Title: Lipids of mouse fetal liver at gestation day 17, 2 h after vehicle instillation of the dam (negative-mode lipidomics) (rows 1–202 of 405)

Pregnant C57BL/6JRj mice received intratracheal water on gestation day 17 as controls for a maternal lung-inflammation model. Two hours later, the liver of one female fetus per litter was collected. Lipids were Folch-extracted and analysed by reversed-phase ion-mobility time-of-flight mass spectrometry in negative ion mode.

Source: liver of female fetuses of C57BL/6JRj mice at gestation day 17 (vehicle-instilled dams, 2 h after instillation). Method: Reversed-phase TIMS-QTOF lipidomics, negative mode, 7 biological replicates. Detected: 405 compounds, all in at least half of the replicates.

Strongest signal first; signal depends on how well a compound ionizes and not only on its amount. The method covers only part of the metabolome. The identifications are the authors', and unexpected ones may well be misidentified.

PE 18:0_20:4; Cer 18:1;O2/24:0; PC 16:0_18:2: detected in 6 of 7; PC 18:0_18:2: detected in 6 of 7; PC 16:0_18:1: detected in 6 of 7; PC 16:0_22:6; PC 16:0_16:0: detected in 6 of 7; PG 18:1_22:6: detected in 6 of 7; Cer 18:1;O2/24:1; PC 18:0_18:1: detected in 6 of 7; PE 16:0_20:4; PE 18:1_20:4; SM 22:0;O2/20:1: detected in 6 of 7; SM 20:1;O2/22:1: detected in 6 of 7; Cer 40:1;O2; PE O-36:5; PE 18:0_22:6; PC 16:0_20:4; SM 22:1;O2/18:0: detected in 6 of 7; PE O-38:5; PE 18:1_18:2; PC 16:0_18:0: detected in 6 of 7; LPC 16:0; PE 18:0_18:1; LPC 18:0; PC 18:0_22:6: detected in 6 of 7; PC 18:1_18:2: detected in 6 of 7; PG 16:0_18:1.
Cer 42:3;O2; HexCer 40:1;O2: detected in 6 of 7; PC O-34:1: detected in 6 of 7; PE 16:0_18:2; PC 18:0_20:4: detected in 6 of 7; PC 14:0_16:0; PE O-16:1_22:4; PC 16:0_20:3: detected in 6 of 7; PE O-16:1_18:1; PC 16:0_16:1: detected in 6 of 7; PE 16:0_18:1; PC 16:0_18:3; PE O-16:1_22:6; PE O-18:2_20:4; PC 16:1_18:2: detected in 6 of 7; PE 18:0_20:3; PC 18:2_18:2: detected in 6 of 7; PE 18:0_22:5; PE 18:1_22:6; PC 18:2_20:4: detected in 6 of 7; PC 18:0_20:3: detected in 6 of 7; PG 18:1_18:2; PE 18:0_22:4; LPE 18:0; PE O-40:5; Cer 18:1;O2/16:0; PE O-18:2_22:6; PC 40:7: detected in 6 of 7.
Cer 18:1;O2/18:0; PE O-18:1_22:6; PG 18:1/18:1; PC 16:0_20:5; PS 36:2; PE 16:1_20:4; PC 16:1_22:6: detected in 6 of 7; PC 18:2_22:6: detected in 6 of 7; PE 18:2_20:4; PE O-36:2; PC 18:1_20:4: detected in 6 of 7; PG 18:1_20:4; PC O-32:0: detected in 6 of 7; PC 14:0_18:2: detected in 6 of 7; PE 18:1_22:5; PE O-18:2_22:4; PC 20:4_22:6: detected in 6 of 7; PE 16:1_22:6; Cer 40:2;O2; PC 18:1_18:4: detected in 6 of 7; PG 20:4_22:4: detected in 6 of 7; PE O-16:1_24:5; LPC 18:2; PC 38:5; PE O-16:1_22:5; Cer 18:0;O2/24:0; LPE 16:0; SM 21:1;O2/17:0: detected in 6 of 7.
PC 36:3: detected in 6 of 7; PG 18:1_22:5: detected in 6 of 7; PE O-18:2_18:1; Cer 18:0;O2/24:1; PC 38:4: detected in 6 of 7; HexCer 18:1;O2/16:0; PE 18:2_22:6; PE O-40:6; LNAPE 22:4/N-16:0; PS 16:0_18:2; PC 18:1_20:3: detected in 6 of 7; SM 21:1;O2/19:1: detected in 6 of 7; Cer 34:0;O2; PC 15:0_18:1: detected in 6 of 7; PE O-16:1_22:3; PG 22:5_22:5: detected in 6 of 7; Cer 18:0;O2/22:0; PE O-18:0_20:4; PA 16:0_18:1; PC 14:0_16:1; PE 16:0_20:5; NAPE 18:2_18:2; PE 16:0_18:0; PC 18:0_22:4: detected in 6 of 7; PC O-34:0: detected in 6 of 7; SL 17:0;O/17:0;O; PC 18:0_20:2: detected in 6 of 7; PC O-34:2: detected in 6 of 7.
PC 18:0_22:5: detected in 6 of 7; PG 18:2_22:6: detected in 6 of 7; SM 20:1;O2/16:0: detected in 6 of 7; PC 16:1_18:3: detected in 6 of 7; PE O-16:1_18:2; SM 18:0;O2/16:0; PE 16:1_18:2; PC O-34:6; PE O-16:1_24:4; HexCer 42:3;O2: detected in 6 of 7; PE 16:0_16:1; LNAPE 18:0/N-22:5; Cer 15:0;O2/26:1; PC 17:0_18:1: detected in 6 of 7; Cer 18:1;O2/26:1: detected in 6 of 7; LPC 18:1; SM 20:1;O2/21:0: detected in 6 of 7; PC 14:1_22:5: detected in 6 of 7; PG 16:0_18:2; LPC 20:4; LPE 18:1; Cer 20:1;O2/24:0: detected in 6 of 7; PE O-42:6; PE O-34:1; PG 18:1_18:1; HexCer 38:1;O2: detected in 6 of 7; PC O-36:2: detected in 6 of 7; GM3 34:1;2O: detected in 6 of 7.
Cer 36:0;O2; PC O-38:4: detected in 6 of 7; NAPE 18:1_18:3; PE 18:1_20:1; LNAPE 20:4/N-17:0; PG 22:4_22:5: detected in 6 of 7; NAPE 24:6_18:1; PG 18:2_20:4; PC 18:0/18:0: detected in 6 of 7; PE 16:0/16:0; PC 18:3_22:6: detected in 6 of 7; LPE 20:4; PE O-18:0_16:0; PG 20:4_22:6: detected in 6 of 7; PE O-18:0_22:4; PG 18:3_22:6: detected in 6 of 7; PE O-18:2_22:5; PE O-16:1_22:2; Cer 42:2;O2; Cer 42:4;O2; PC 14:0_14:0; PG 16:1_18:1; PG 20:4_22:5; PE 18:0_24:5: detected in 6 of 7; PC 16:0_22:1: detected in 6 of 7; PG 18:1_18:3; PE O-16:0_20:4: detected in 5 of 7; FA 20:4.
PC 18:1_24:0: detected in 6 of 7; SM 34:1;O3; PC O-36:6: detected in 6 of 7; LPE 22:6; GM3 42:1;2O; LNAPE 24:4/N-18:0: detected in 6 of 7; PC 22:6_22:6: detected in 6 of 7; PC 18:1_22:0: detected in 6 of 7; PC 40:6: detected in 6 of 7; PE O-18:1_20:3; PG 18:2/18:2; PC O-36:1: detected in 6 of 7; PE 16:0_20:3: detected in 6 of 7; PC O-32:1; HexCer 42:0;O3: detected in 6 of 7; PE 18:0_20:1; PC 17:0_20:4: detected in 6 of 7; LPE O-16:1; PE O-18:1_24:6; LNAPE 22:4/N-18:0; PC 15:0_20:4: detected in 6 of 7; PS 18:1_22:1: detected in 6 of 7; NAPE 22:6_15:0; PC 18:2_18:3: detected in 4 of 7; PS 38:1; PE 18:3_22:6; LPC 22:6; HexCer 18:1;O2/24:0: detected in 6 of 7.
PC 16:0_24:0: detected in 6 of 7; HexCer 44:1;O2: detected in 6 of 7; PE 20:4_24:0: detected in 6 of 7; LPC 16:1; PC O-36:7; CL 16:1_18:1_18:2_20:3.

Arachidonate-containing ethanolamine phospholipids (PE 18:0_20:4, PE 16:0_20:4, PE 18:1_20:4) and common phosphatidylcholines rank highest, together with very-long-chain ceramides such as Cer 18:1;O2/24:0. Ether-linked PE species carrying 20:4, 22:4 or 22:6 chains are also prominent. Annotations are software-based, and some rarer classes lower in the list may be misassigned.